C1orf52 (UPF0690 protein C1orf52), Homo sapiens

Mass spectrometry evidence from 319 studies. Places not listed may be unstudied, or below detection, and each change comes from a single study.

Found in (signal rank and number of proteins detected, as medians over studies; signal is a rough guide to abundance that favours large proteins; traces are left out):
- iPSC-derived retinal pigment epithelium	rank 1700 of 7600 (1 study)
- RC-K8 cells	rank 2000 of 7800 (1 study)
- colon cancer cells	rank 2100 of 6100 (1 study)
- KM12 cells	rank 2200 of 6700 (1 study)
- EBC-1 cells	rank 2300 of 7100 (1 study)
- Kasumi-1 cells	rank 1800 of 4200 (1 study)
- VL-17A cells	rank 2300 of 6100 (1 study)
- QBI-293 cells	rank 2600 of 7000 (1 study)
- RERF-LC-KJ cells	rank 1900 of 3300 (1 study)
- SEM cells	rank 2900 of 8100 (1 study)
- embryoid bodies	rank 2800 of 7200 (1 study)
- prostate cancer cells	rank 3200 of 9600 (1 study)
- OCI-Ly1 cells	rank 2900 of 7900 (1 study)
- telencephalic organoids	rank 2600 of 5900 (1 study)
- DAOY cells	rank 2800 of 7000 (1 study)
- pancreatic cancer cells	rank 2800 of 7000 (2 studies, 2000 to 3600)
- HCT116 cells	rank 2900 of 7400 (9 studies, middle half 2100 to 3400)
- neurons	rank 2500 of 5800 (1 study)
- HaCaT cells (Homo sapiens with Human alphaherpesvirus 1)	rank 2600 of 5800 (1 study)
- HK-2 cells (Homo sapiens with Severe acute respiratory syndrome coronavirus 2)	rank 2200 of 4300 (1 study)
- U1 cells (Homo sapiens with Human immunodeficiency virus 1)	rank 2700 of 6400 (1 study)
- T-ALL cells	rank 3000 of 7500 (1 study)
- HEL cells	rank 2600 of 5500 (1 study)
- NCI-H1568 cells	rank 2900 of 7200 (1 study)
- H460 cells	rank 2800 of 6500 (1 study)
- mammary xenograft tumor (Homo sapiens with Mus musculus)	rank 3200 of 8100 (1 study)
- MEG-01 cells	rank 3000 of 7300 (2 studies, 2000 to 4000)
- H1792 cells	rank 1900 of 2900 (1 study)
- AC16 cells (Homo sapiens with Severe acute respiratory syndrome coronavirus 2)	rank 2300 of 4400 (1 study)
- HEK293T cells (Homo sapiens with Severe acute respiratory syndrome coronavirus 2)	rank 2600 of 5200 (1 study)
- AMO-1 cells	rank 2600 of 5300 (1 study)
- SK-N-SH cells (Homo sapiens with Severe acute respiratory syndrome coronavirus 2)	rank 2400 of 4600 (1 study)
- U937 cells	rank 2800 of 6400 (3 studies, 2200 to 4200)
- HEK293 cells	rank 3000 of 7100 (26 studies, middle half 2100 to 3800)
- double-positive cells	rank 2700 of 5800 (1 study)
- VCaP cells	rank 2900 of 6300 (2 studies, 1600 to 4200)
- THP-1 macrophages	rank 2900 of 6300 (2 studies, 2900 to 3000)
- cultured breast cell line	rank 3100 of 6900 (1 study)
- colon organoids	rank 3000 of 6800 (1 study)
- Huh7 cells (Homo sapiens with SARS coronavirus)	rank 3000 of 6500 (1 study)
- endothelial colony forming cells	rank 3400 of 8300 (1 study)
- aortic endothelial cells	rank 3500 of 8600 (1 study)
- HFFF-TERT fibroblasts (Homo sapiens with human cytomegalovirus)	rank 3200 of 7300 (1 study)
- HEK293T cells	rank 2900 of 5800 (27 studies, middle half 2500 to 3500)
- THP-1 macrophages (Homo sapiens with Vaccinia virus)	rank 3300 of 7200 (1 study)
- liver endothelial cells	rank 3600 of 8400 (1 study)
- MM.1S cells	rank 3300 of 7000 (3 studies, 1800 to 4400)
- lymphoma cell lines	rank 3700 of 9100 (1 study)
- Jurkat cells	rank 3200 of 6500 (11 studies, middle half 2100 to 3700)
- stem cell-derived cerebral organoids	rank 3000 of 5600 (1 study)
- SK-MEL-2 cells	rank 3200 of 6600 (1 study)
- cardiac endothelial cells	rank 3700 of 8400 (1 study)
- NIH:OVCAR-3 cells	rank 2800 of 4900 (1 study)
- leukemic stem/progenitor cells	rank 3600 of 7800 (1 study)
- melanoma cells	rank 3500 of 7400 (1 study)
- brain endothelial cells	rank 3800 of 8500 (1 study)
- T-REx-293 cells	rank 3900 of 8900 (1 study)
- CD4+ T cells	rank 3600 of 7700 (2 studies, 3300 to 3900)
- hESC-derived organoids	rank 3500 of 7200 (1 study)
- neural progenitor cells	rank 3500 of 7300 (3 studies, 3200 to 4200)
- K562 cells	rank 3400 of 6900 (15 studies, middle half 2500 to 4100)
- Flp-In 293 cells	rank 3600 of 7700 (1 study)
- cancer cell lines	rank 3600 of 7300 (1 study)
- kidney endothelial cells	rank 3900 of 8500 (1 study)
- RCC4 cells	rank 3400 of 6300 (1 study)
- lung endothelial cells	rank 3900 of 8500 (1 study)
- PANC-1 cells	rank 3900 of 8500 (2 studies, 3100 to 4700)
- naive pluripotent stem cells	rank 2800 of 4300 (1 study)
- HFFF-TERT fibroblasts (Homo sapiens with Human betaherpesvirus 5)	rank 3600 of 7000 (2 studies, 2900 to 4300)
- T cells	rank 2800 of 4400 (1 study)
- MIA PaCa-2 cells	rank 3800 of 7800 (2 studies, 2900 to 4700)
- 22Rv1 cells	rank 3500 of 6700 (3 studies, 2800 to 4500)
- SUM159PT cells	rank 3600 of 7200 (1 study)
- 1321N1 cells	rank 4500 of 11000 (1 study)
- A2780 cells	rank 3700 of 7600 (2 studies, 3200 to 4300)
- H1299 cells	rank 3700 of 7500 (2 studies, 3600 to 3900)
- mobilized peripheral blood CD34+ cells	rank 3900 of 8300 (1 study)
- U2OS cells	rank 4000 of 8300 (4 studies, 3600 to 4700)
- OVCAR-8 cells	rank 3500 of 6600 (1 study)
- aortic smooth muscle cells	rank 3200 of 5300 (1 study)
- BT-549 cells	rank 3400 of 6100 (2 studies, 2600 to 4200)
- HepG2 cells	rank 4000 of 8200 (5 studies, 3200 to 4700)
- NALM-6 cells	rank 4000 of 8100 (1 study)
- PSN1 cells	rank 4200 of 8900 (1 study)
- KM12L4a cells	rank 3300 of 5600 (1 study)
- RKO cells	rank 3800 of 7300 (3 studies, 3500 to 4000)
- SaOS-2 cells	rank 3200 of 5400 (2 studies, 2300 to 4200)
- HEK293 Flp-In cells	rank 4100 of 8400 (1 study)
- MOLM-13 cells	rank 3600 of 6600 (2 studies, 1500 to 5800)
- T47D cells	rank 3100 of 4800 (1 study)
- GP2d cells	rank 3500 of 6200 (1 study)
- ES-2 cells	rank 3100 of 4800 (1 study)
- HAP1 cells	rank 3800 of 7100 (8 studies, middle half 3200 to 4300)
- umbilical vein endothelial cells	rank 3700 of 6700 (1 study)
- renal proximal tubular epithelial cells	rank 3900 of 7500 (1 study)
- SH-SY5Y cells	rank 4200 of 8400 (7 studies, 2600 to 5400)
- HT-1080 cells	rank 4300 of 8900 (1 study)
- MCF7 cells	rank 4100 of 8200 (4 studies, 3700 to 4700)
- JJN-3 cells	rank 4200 of 8400 (1 study)
- SK-MEL-147 cells	rank 4100 of 8000 (1 study)
- A375 cells	rank 3700 of 6400 (6 studies, 820 to 5500)
- NT2-D1 cells	rank 3300 of 5000 (1 study)
- Hs 578T cells	rank 3500 of 5600 (2 studies, 3400 to 3600)
- SW620 cells	rank 4000 of 7200 (2 studies, 3600 to 4300)
- prostate cancer organoids	rank 4000 of 7100 (1 study)
- MDA-MB-231 cells	rank 3500 of 5700 (11 studies, middle half 2800 to 4200)
- Ramos cells	rank 3600 of 5700 (2 studies, 2900 to 4200)
- renal proximal tubular epithelial cells (Homo sapiens with BK polyomavirus)	rank 4100 of 7500 (1 study)
- blood outgrowth endothelial cells	rank 4300 of 8300 (1 study)
- Huh7 cells	rank 4200 of 7700 (6 studies, 1500 to 6800)
- MOLT-4 cells	rank 3600 of 5600 (2 studies, 3100 to 4000)
- CaOV3 cells	rank 3400 of 5000 (1 study)
- HMy2.C1R cells	rank 4200 of 7700 (1 study)
- HaCaT cells	rank 4200 of 7700 (2 studies, 2600 to 5800)
- THP-1 cells	rank 3600 of 5600 (8 studies, middle half 2700 to 3800)
- MDA-MB-468 cells	rank 5000 of 11000 (1 study)
- HMC3 cells	rank 4400 of 8200 (1 study)
- KBM-7 cells	rank 4200 of 7500 (1 study)
- IGROV1 cells	rank 3500 of 5200 (1 study)
- MFM223 and MDA-MB-231 cells	rank 4100 of 6900 (1 study)
- LP-1 cells	rank 4400 of 8100 (1 study)
- 1BR3-hTERT cells	rank 4200 of 7400 (1 study)
- Ewing sarcoma cells	rank 4200 of 7300 (1 study)
- glioma stem cells	rank 4500 of 8500 (2 studies, 4400 to 4700)
- urothelial cells	rank 4300 of 7500 (1 study)
- H441 cells	rank 4400 of 7700 (2 studies, 4100 to 4700)
- SNU-C5 cells	rank 4500 of 8000 (1 study)
- LPS141 cells	rank 4100 of 6600 (1 study)
- OPM-2 cells	rank 4600 of 8100 (1 study)
- Huh7 cells (Homo sapiens with MERS coronavirus)	rank 4200 of 6900 (1 study)
- SNU-C5 cells (Homo sapiens with Escherichia coli)	rank 4900 of 9100 (1 study)
- GSC456 glioblastoma stem cells	rank 4300 of 7000 (1 study)
- low-grade serous ovarian carcinoma cell lines	rank 3800 of 5500 (1 study)
- A375R cells	rank 3900 of 5600 (1 study)
- urothelial cells (Homo sapiens with BK polyomavirus)	rank 4400 of 7500 (1 study)
- HT-29 cells	rank 4900 of 9100 (3 studies, 4000 to 6400)
- fibroblasts (Homo sapiens with Murine respirovirus)	rank 4400 of 7300 (1 study)
- HUVEC-CS cells	rank 4000 of 5900 (1 study)
- fibroblasts	rank 4400 of 7300 (1 study)
- iPSC-derived cardiomyocytes	rank 5500 of 11000 (1 study)
- giant cell tumor of bone cells	rank 4400 of 7000 (1 study)
- fibroblasts (Homo sapiens with human cytomegalovirus)	rank 4300 of 6600 (1 study)
- Mono-Mac-6 cells	rank 4100 of 6000 (1 study)
- UT-7 cells	rank 4100 of 5900 (1 study)
- iPSC-derived neural cells	rank 4800 of 8300 (1 study)
- HUVEC	rank 5000 of 8900 (2 studies, 3600 to 6400)
- A549 cells	rank 4700 of 7700 (6 studies, 4400 to 6300)
- SW480 cells	rank 4800 of 8200 (2 studies, 4100 to 5600)
- HFFF2 cells (Homo sapiens with Human betaherpesvirus 5)	rank 4400 of 6800 (1 study)
- embryonic stem cells	rank 4800 of 8100 (4 studies, 4600 to 5800)
- A431 cells	rank 4800 of 8000 (2 studies, 4200 to 5400)
- Flp-In T-REx 293 cells	rank 4900 of 8300 (1 study)
- foreskin fibroblasts	rank 4600 of 7200 (1 study)
- LNCaP AI cells	rank 4400 of 6700 (1 study)
- NCI-H2030 cells	rank 4300 of 6200 (1 study)
- JHOC-5 cells	rank 4500 of 6900 (2 studies, 3200 to 5900)
- fibroblasts (Homo sapiens with Human betaherpesvirus 5)	rank 4500 of 6900 (1 study)
- organotypic epidermis	rank 4500 of 6700 (1 study)
- PC-3 cells	rank 4800 of 7500 (4 studies, 2300 to 5400)
- GAMG cells	rank 4700 of 7400 (1 study)
- induced pluripotent stem cells	rank 4900 of 7900 (6 studies, 2200 to 5400)
- neural stem cells	rank 5100 of 8400 (2 studies, 4500 to 5700)
- MD55A3 cells	rank 4800 of 7700 (1 study)
- LNCaP cells	rank 4900 of 7700 (2 studies, 4200 to 5600)
- Merkel cell carcinoma xenograft tumor (Homo sapiens with Mus musculus)	rank 5800 of 11000 (1 study)
- BLM cells	rank 5000 of 7700 (1 study)
- iPSC-derived neuronal cells	rank 5000 of 7600 (1 study)
- KYSE-270 cells	rank 5200 of 8300 (1 study)
- WM239A cells	rank 4900 of 7100 (1 study)
- 293T cells	rank 5000 of 7600 (1 study)
- A549 cells (Homo sapiens with Influenza A virus)	rank 5400 of 8800 (2 studies, 4600 to 6300)
- glioblastoma cells	rank 5400 of 8700 (2 studies, 4400 to 6400)
- medulloblastoma	rank 5300 of 8200 (1 study)
- 293T cells (Homo sapiens with Severe acute respiratory syndrome coronavirus 2)	rank 5100 of 7600 (1 study)
- medulloblastoma tumor	rank 5300 of 8300 (1 study)
- MCF7 and T47D cells	rank 5100 of 7400 (1 study)
- MEL202 R625G-DEG cells	rank 5200 of 7900 (1 study)
- SW1463 cells	rank 5500 of 8600 (1 study)
- NCI-H929 cells	rank 5500 of 8500 (1 study)
- iPSC-derived astrocytes (Homo sapiens with JC polyomavirus)	rank 5300 of 7600 (1 study)
- NCI-H660 cells	rank 6100 of 9500 (1 study)
- SK-MEL-28 cells	rank 6600 of 11000 (1 study)
- kidney tubular epithelial cells	rank 6200 of 9200 (1 study)
- LS180 cells	rank 7300 of 11000 (1 study)

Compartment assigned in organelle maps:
- nucleus	NCI-H1568 cells, NCI-H1975 cells, NCI-H2009 cells, NCI-H727 cells
- cytosol	U2OS cells, HEK293 cells
- cytosol, including cytoskeleton	HCC827 cells, NCI-H322 cells

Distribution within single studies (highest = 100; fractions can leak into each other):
- haematopoietic and lymphoid cancer cell lines 100, prostate cancer cell lines 68, autonomic ganglia cancer cell lines 53, urinary tract cancer cells 52, down to biliary tract cancer cell lines 18
- HCC38 cells 100, CAL-51 cells 67, SUM149PT cells 55, BT-20 cells 50, down to MDA-MB-157 cells 40
- embryoid bodies 100, induced pluripotent stem cells 96, foreskin fibroblasts 46
- SK-MEL-3 cells 100, RPMI-7951 cells 73, A375 cells 64, G-361 cells 48, down to SK-MEL-1 cells 32
- HEK293T cells 100, Jurkat cells 73, CAL-33 cells 47, SK-N-AS cells 39
- HEK293T cells 100, HCT116 cells 78, U2OS cells 47, RPE1 cells 40
- PH5CH hepatocytes 100, SNU-182 cells 87, HLE cells 68, HuH-1 cells 57, down to HLF cells 27
- PH5CH cells 100, SNU-182 cells 87, PH5CH-LTm cells 84, PH5CM-LTb1 cells 69, down to HLF cells 27
- fractions of neural stem cells: nucleus 100, cytosol 50, whole 47

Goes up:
- CR-1-31-B (10 nM, 36 h) vs DMSO [BRAF-inhibitor-resistant human A375R melanoma cells selected with PLX4032]: 1.9x (n=4)
- NS1 G184R vs NS1 G184 virus (dsRNA-binding mutant, F103/M106 background) [human A549 cells]: quantified only in dsRBD mutant FM G184R (n=6)
- alpha variant SARS-CoV-2 (7 days) vs not infected [human Calu-3 lung adenocarcinoma cells]: 1.3x (n=3)
- 5 µM FRB56 vs untreated [patient-derived GNS166 glioma stem cells cultured as adherent neural stem cell cultures]: 1.7x (n=4)
- AAV5 triple transfection (72 h) vs mock transfection [human FreeStyle 293-F (HEK293) suspension cells]: 2.7x (n=3)
- day 4 of differentiation vs day 0 iPSCs [human Ff-I01 iPSCs differentiated into hepatocyte-like cells in 2D culture]: 1.7x (n=2)
- FGF2 (24 h) vs control [human MCF-7 breast cancer cells]: quantified only in FGF2 24 h (n=3)
- long-term estrogen-deprived (LTED) vs parental, both serum-starved and unstimulated [human MCF7 breast cancer cells]: 1.7x (n=3)
- day 59 duct-like organoids vs day 13 pancreatic progenitors [pancreatic cells differentiated in vitro from human embryonic stem cell line HUES8]: 1.3x (n=3)
- rosiglitazone vs DMSO (8 days) [in vitro differentiated human SGBS adipocytes]: 2.3x (n=3)
- doxycycline-induced EWSR1-FLI1 knockdown vs untreated [human SK-ES-1 Ewing sarcoma cells with doxycycline-inducible EWSR1-FLI1 shRNA]: 1.8x (n=3)
- temozolomide for 6 days vs untreated [human U251 glioblastoma cells under continuous temozolomide treatment]: 2x (n=5)
- temozolomide for 10 days vs untreated [human U251 glioblastoma cells under continuous temozolomide treatment]: 1.9x (n=5)

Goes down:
- cortical organoids (IDMA medium) vs undifferentiated iPSCs [10-week cortical organoids differentiated from human induced pluripotent stem cells vs human induced pluripotent stem cells (UCLiOO017-A-1 line)]: quantified only in iPSC (n=3)
- covalent PIN1 inhibitor CL74 vs DMSO [cultured human cells]: 1.4x (n=2)
- gefitinib-resistant HCC827/GR vs parental HCC827 [human HCC827 lung adenocarcinoma cells]: 2.7x (n=3)
- SDHA knockout vs control [human HEK293 cells]: 1.7x (n=3)
- MG132 vs DMSO in complete medium [human HEK293T cells]: 2x (n=4)
- MG132 vs DMSO in cysteine-free medium [human HEK293T cells]: 2x (n=4)
- 14 days on 3D PDMS scaffolds vs day 0 [CD34-positive hematopoietic stem cells from mobilized peripheral blood of healthy donors, expanded in vitro]: 3.6x (n=4)
- replicative senescent vs proliferative, both ATP-supplemented [NP-40-soluble fraction of human IMR90 lung fibroblasts]: 1.6x (n=4)
- Ngn2-induced neurons (18 days) vs hiPSCs [human hiPSC-derived Ngn2-induced neurons vs human hiPSCs]: 5.8x (n=2)
- FAM134A/B/C triple knockout vs wild type [day-12 induced neurons derived from human H9 embryonic stem cells]: 1.7x (n=3)
- FAM134A/B/C and TEX264 quadruple knockout vs wild type [day-12 induced neurons derived from human H9 embryonic stem cells]: 1.4x (n=3)
- FAM134A/B/C, TEX264 and CCPG1 quintuple knockout vs wild type [day-12 induced neurons derived from human H9 embryonic stem cells]: 1.8x (n=3)
- day 7 of neuronal induction vs undifferentiated iPSCs [human iPSC-derived cells carrying doxycycline-inducible NGN2, cultured feeder-free]: 2.5x (n=3)
- day 7 of neuronal differentiation vs undifferentiated iPSCs [human KOLF2.1J iPSCs differentiated into neurons in culture]: 1.8x (n=5)
- day 10 of neuronal differentiation vs undifferentiated iPSCs [human KOLF2.1J iPSCs differentiated into neurons in culture]: 1.7x (n=5)
- day 14 of neuronal differentiation vs undifferentiated iPSCs [human KOLF2.1J iPSCs differentiated into neurons in culture]: 2.1x (n=5)
- day 21 of neuronal differentiation vs undifferentiated iPSCs [human KOLF2.1J iPSCs differentiated into neurons in culture]: 2.6x (n=5)
- day 28 of neuronal differentiation vs undifferentiated iPSCs [human KOLF2.1J iPSCs differentiated into neurons in culture]: 2.9x (n=5)
- day 5 vs day 3 of doxycycline-induced NGN3 differentiation [human NGN3-inducible iPSC-derived neurons (NGN3m line) differentiated in culture]: quantified only in Day 3 (n=3)
- day 13 of differentiation vs day 0 iPSCs [human Ff-I01 iPSCs differentiated into hepatocyte-like cells in 2D culture]: 1.5x (n=3)
- day 21 of differentiation vs day 0 iPSCs [human Ff-I01 iPSCs differentiated into hepatocyte-like cells in 2D culture]: 1.7x (n=3)
- PMA vs untreated, in SNORD127-inactivated cells [human K562 cells with SNORD127 gene inactivated]: 2.2x (n=3)
- day 15 of differentiation vs day 0, wild type [human LUHMES cells differentiated towards neurons in culture]: 4.9x (n=3)
- palbociclib (7 days) vs DMSO, in serum-containing medium [human MDA-MB-231 breast cancer cells]: 1.5x (n=2)
- palbociclib (7 days) vs DMSO, serum-free medium for the last 24 h [human MDA-MB-231 breast cancer cells]: 1.6x (n=3)
- 100 nM crenolanib vs DMSO control [human MOLM-14 acute myeloid leukemia cells]: 1.6x (n=3)
- crenolanib plus HPI-1 combination vs DMSO control [human MOLM-14 acute myeloid leukemia cells]: 1.4x (n=3)
- RMC-7977 (168 h) vs DMSO [human PANC-1 pancreatic cancer cells]: 1.9x (n=3)
- compound T (48 h) vs DMSO [human PC3 cells]: 1.6x (n=3)
- fragile X syndrome vs control [neurons differentiated from human pluripotent stem cells]: quantified only in Control (n=4)
- retinoic acid then retinoic acid plus TPA in 10% FBS for 6 days vs undifferentiated [human SH-SY5Y neuroblastoma cells]: 1.6x (n=3)
- GPX1 shRNA knockdown vs non-targeting control shRNA [human T-5H-FC#1 myxoid liposarcoma model cells transduced with lentiviral shRNA, grown as adherent monolayer cultures]: 2x (n=3)
- Semliki Forest virus infection vs mock [human THP-1 cells]: 2.5x (n=4)
- DON plus prostratin vs untreated [human U937 promonocytic cells]: 1.4x (n=3)
- etoposide-resistant WERI-ETOR vs parental WERI-RB1 [human WERI-RB1 retinoblastoma cells]: 1.8x (n=5)

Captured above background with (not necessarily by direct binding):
- BirA*-ALKBH5 pull-down vs BirA* alone [streptavidin BioID pull-downs from human HEK293 T-REx Flp-In cells]: 2.2x (n=3)
- BirA-ADAR1 p110 EAA mutant vs BirA-GFP, untreated [BioID proximity-labeling pull-downs from human Flp-In T-REx 293 cells]: quantified only in p110 EAA untreated (n=3)
- full-length RNPS1-TurboID vs NLS-TurboID control [streptavidin pull-downs of biotinylated proteins from human HEK293 Flp-In T-REx cells expressing FLAG-TurboID constructs]: quantified only in RNPS1 full-length (n=4)
- EHMT2-BirA*Flag pull-down vs BirA*Flag alone [streptavidin pull-downs from human HEK293 cells]: 3.5x (n=3)
- BirA*Flag-tLT330 pull-down vs BirA*Flag alone [streptavidin pull-downs from human HEK293 cells]: 3.1x (n=3)
- APEX2-lamin A fusion vs free APEX2 [streptavidin pull-downs of biotinylated proteins from live human HEK293T cells expressing APEX2 constructs]: 5.5x (n=4)
- IRF9-TurboID vs TurboID-GFP, both with IFN-α2 for 20 min [streptavidin pull-downs of biotinylated proteins from human MRC-5/hTERT lung fibroblasts expressing TurboID fusions]: quantified only in IRF9 20 min (n=3)
- IRF9-TurboID vs TurboID-GFP, both with IFN-α2 for 120 min [streptavidin pull-downs of biotinylated proteins from human MRC-5/hTERT lung fibroblasts expressing TurboID fusions]: quantified only in IRF9 120 min (n=3)
- NS5 BioID vs negative control [BioID proximity-labelled proteins from human T-REx HEK293 cells]: 13x (n=4)
- myc-BirA*-TLE3 proximity labelling vs myc-BirA* alone [streptavidin pull-downs from human U2OS cells expressing myc-BirA* constructs]: 2x (n=2)
- TurboID-Δ40p53α pull-down vs TurboID alone [streptavidin pull-downs from human U2OS Flp-In T-REx cells expressing TurboID fusions, induced with tetracycline for 24 h]: quantified only in Δ40p53α (n=3)

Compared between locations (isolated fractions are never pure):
- CAF secretome vs colorectal cancer cell secretome [Homo sapiens culture medium]: 1.5x lower (n=9)
- fibroblasts vs iPSCs [Homo sapiens]: 2.1x lower (n=3)
- HepG2 cells vs PH5CH hepatocytes [Homo sapiens]: 2.6x lower (n=3)
- hiPS cells vs HEK293 cells, both carrying inducible KRAB-dCas9 [Homo sapiens]: 3.9x lower (n=3)
- KURAMOCHI vs NIHOVCAR3 cells [Homo sapiens]: 3.1x lower (n=6)
- nucleus vs whole cell input [human neural stem cells]: 2.1x higher (n=4)
- nucleus vs cytosol [human neural stem cells]: 2x higher (n=4)
- hSYN1::dTomato+ neurons vs SOX2::EGFP+ progenitors at day 40 [Homo sapiens]: 1.4x higher (n=3)

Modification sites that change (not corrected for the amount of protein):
- K179 acetylation (Q8N6N3): MS-275 (3 µM, 24 h) vs untreated [human HAP1 cells]: 2.7x higher (n=3)
- S158 phosphorylation (Q8N6N3): calcium ionophore-derived EVs (30 min) vs PBS [human HMEC-1 microvascular endothelial cells]: 1.8x higher (n=3)
- S158 phosphorylation (Q8N6N3): vvDD-IL2 vaccinia virus infection vs mock [human PANC-1 pancreatic carcinoma cells]: 1.3x lower (n=4)
- S158 and/or T166 phosphorylation (Q8N6N3): differentiated adipocytes (solvent) vs preadipocytes [differentiated human SGBS adipocytes at day 12 vs human SGBS preadipocytes]: 2.1x lower (n=4)